# Ras SUppressor homolog (rsu-1) in Caenorhabditis elegans

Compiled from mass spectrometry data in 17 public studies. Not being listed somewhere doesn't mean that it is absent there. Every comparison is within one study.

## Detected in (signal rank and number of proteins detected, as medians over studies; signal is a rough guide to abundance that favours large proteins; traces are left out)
- young adult  #850 of 5200 (2 studies, 520 to 1200)
- whole animal  #1600 of 5000 (3 studies, 1600 to 2100)
- whole body  #1800 of 5100 (4 studies, 1300 to 2100)
- larva  #1700 of 3300 (1 study)
- dauer larva  #1700 of 3100 (1 study)
- whole organism  #2200 of 4800 (4 studies, 1800 to 3000)

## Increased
- single whole adult Caenorhabditis elegans worms | adult day 10 vs adult day 5 | 1.8× (n=10)
- insoluble fraction of lysate from non-synchronized hsp-17 deletion Caenorhabditis elegans heated at 37 °C | added Sip1 vs no added chaperone | 3.9× (n=4)
- young adult Caenorhabditis elegans worms | vhl-1(ok161) mutant vs wild type | 1.6× (n=3)
- whole day 5 adult Caenorhabditis elegans worms | rpn-6 RNAi vs empty vector RNAi | quantified only in rpn-6 RNAi (n=3)
- whole 4-day-old adult Caenorhabditis elegans EG1285 unc-47p::GFP GABAergic reporter worms | 200 µg/mL silica nanoparticles vs water mock control | 1.6× (n=6)

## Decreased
- soluble fraction of lysate from non-synchronized hsp-17 deletion Caenorhabditis elegans heated at 37 °C | added Hsp17 vs no added chaperone | 1.5× (n=4)

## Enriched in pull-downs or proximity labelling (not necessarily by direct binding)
- TurboID proximity-labelling pull-downs from adult Caenorhabditis elegans | TurboID::PRG-1 pull-down vs TurboID::PIE-1 3'UTR control | 5.1× (n=3)